Rattus norvegicus Utp18 (UTP18 small subunit processome component)

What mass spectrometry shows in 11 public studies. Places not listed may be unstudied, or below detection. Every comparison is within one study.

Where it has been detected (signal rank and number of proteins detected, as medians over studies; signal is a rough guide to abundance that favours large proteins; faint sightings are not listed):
- heart primordium: no. 1200 of 7200 (1 study)
- primitive heart tube: no. 2100 of 7100 (1 study)
- INS-1 cells: no. 2600 of 5000 (1 study)
- thymus: no. 2300 of 3800 (1 study)
- R28 cells: no. 2700 of 4200 (1 study)
- kidney tubules: no. 3200 of 5900 (1 study)
- NR8383 cells: no. 3900 of 6000 (1 study)
- bone marrow mesenchymal stromal cells: no. 5000 of 7300 (1 study)
- INS-1E cells: no. 5900 of 10000 (1 study)

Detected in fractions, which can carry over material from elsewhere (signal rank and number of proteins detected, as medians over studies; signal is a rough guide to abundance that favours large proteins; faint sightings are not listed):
- INS-1E cells, nucleus: no. 2600 of 9300 (1 study)

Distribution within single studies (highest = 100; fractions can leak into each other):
- fractions of INS-1E cells: nucleus 100, membranes 28, whole 20, cytoplasm 6

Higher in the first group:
- colonic epithelial cells isolated from male Wistar Munich rats | bile acid diet (1% w/w, 10 days) vs control diet | 1.4-fold (n=5)
- neonatal rat ventricular myocytes in culture | Tbx18 transduction vs GFP transduction | 1.4-fold (n=5)

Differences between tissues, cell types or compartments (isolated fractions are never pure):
- Rattus norvegicus INS-1E cells | nucleus vs total lysate | 4.7-fold higher (n=3)

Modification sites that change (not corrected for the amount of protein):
- S111 phosphorylation (D3ZNH2): differentiated rat L6 myotubes | hyperosmotic stress vs untreated | 1.8-fold lower (n=3)
- S114 phosphorylation (D3ZNH2): differentiated rat L6 myotubes | hyperosmotic stress vs untreated | 1.8-fold lower (n=3)